Title: Urine metabolites of conventionally colonized versus germ-free Swiss Webster mice

Germ-free male Swiss Webster mice were compared with mice carrying a conventional gut microbiota. Urine was profiled by reversed-phase LC-MS in negative mode and compounds were matched to a library of authentic standards. Many urinary compounds are host-modified (sulfated, glucuronidated or glycine-conjugated) forms of molecules made by gut bacteria.

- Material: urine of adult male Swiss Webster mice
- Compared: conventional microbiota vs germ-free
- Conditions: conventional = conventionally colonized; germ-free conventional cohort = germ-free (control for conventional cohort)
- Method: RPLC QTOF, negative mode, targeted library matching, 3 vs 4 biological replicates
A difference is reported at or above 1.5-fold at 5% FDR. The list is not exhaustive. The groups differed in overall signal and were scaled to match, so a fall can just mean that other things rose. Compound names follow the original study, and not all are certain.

Of 100 compounds compared, 27 were higher and 23 lower in “conventional” than in “germ-free conventional cohort”.

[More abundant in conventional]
- Indoxyl sulfate [370×, q=3e-09]
- p-Cresol glucuronide [280×, q=6e-09]
- Benzyl alcohol [120×, q=6e-09]
- 3-Phenylpropionylglycine [74×, q=5e-08]
- Cinnamoylglycine [36×, q=4e-07]
- 2-Oxoglutaric acid [19×, q=4e-05]
- Hippuric acid [13×, q=9e-07]
- Dehydroascorbic acid [6.9×, q=0.0003]
- Malic acid [6.2×, q=0.0002]
- Methylmalonic acid or Succinic acid [6.1×, q=5e-05]
- Citric acid or Isocitric acid [5.8×, q=0.03]
- Hydroxyglutaric acid or Citramalic acid [3.7×, q=0.0008]
- 2-Oxoadipic acid [3.1×, q=0.0002]
- Sebacic acid [3×, q=0.001]
- Indolepyruvic acid [2.6×, q=0.003]
- 3-Amino-4-hydroxybenzoic acid or 3-Amino-5-hydroxybenzoic acid [2.5×, q=0.03]
- 4-Hydroxybenzoic acid [2.4×, q=0.002]
- Histidine [2.1×, q=0.03]
- Diacetyl [2×, q=0.007]
- Methylmaleic acid or Itaconic acid [2×, q=0.007]
- Phenylacetylglycine [2×, q=0.006]
- N-Acetylaspartic acid [1.8×, q=0.009]
- 4-Aminobenzoic acid or Trigonelline [1.8×, q=0.007]
- Aconitic acid [1.8×, q=0.02]
- 4-Aminobutyric acid [1.6×, q=0.02]
- N-Formylmethionine [1.6×, q=0.03]
- Palmitic acid [1.6×, q=0.03]

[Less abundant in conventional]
- Catechin [28×, q=2e-05]
- Pantothenic acid [7.9×, q=0.0001]
- Xanthosine [6.7×, q=2e-05]
- 2-Hydroxy-3-methylpentanoic acid or 2-Hydroxy-4-methylpentanoic acid [4.4×, q=7e-05]
- Maltotriose or Raffinose [4.2×, q=0.001]
- Isethionic acid [4×, q=0.0002]
- Quinic acid [3.8×, q=0.0002]
- Kynurenic acid [3.7×, q=5e-05]
- Glycerol 2-phosphate [3.7×, q=7e-05]
- Phosphoenolpyruvic acid [3.6×, q=0.0001]
- N-Acetylmethionine [3.4×, q=0.001]
- Indolelactic acid [3.2×, q=0.0002]
- Hexanoylglycine [2.6×, q=0.001]
- Isovalerylglycine [2.2×, q=0.005]
- 4-Pyridoxic acid [2.2×, q=0.0008]
- N-(2-Furoyl)glycine [2.1×, q=0.007]
- Glucosamine 6-phosphate [2×, q=0.04]
- Dihydroorotic acid [1.9×, q=0.01]
- 3-Phosphoglyceric acid [1.9×, q=0.01]
- Ascorbic acid or Glucuronolactone [1.8×, q=0.01]
- Glucuronic acid [1.7×, q=0.03]
- Tiglylglycine [1.6×, q=0.01]
- Vanillin [1.6×, q=0.03]

The largest increases are in indoxyl sulfate and p-cresol glucuronide, host conjugates of indole and p-cresol that gut bacteria produce from tryptophan and tyrosine, along with aromatic glycine conjugates such as 3-phenylpropionylglycine and hippuric acid. Catechin, a dietary plant polyphenol that gut bacteria break down, falls most in colonized mice.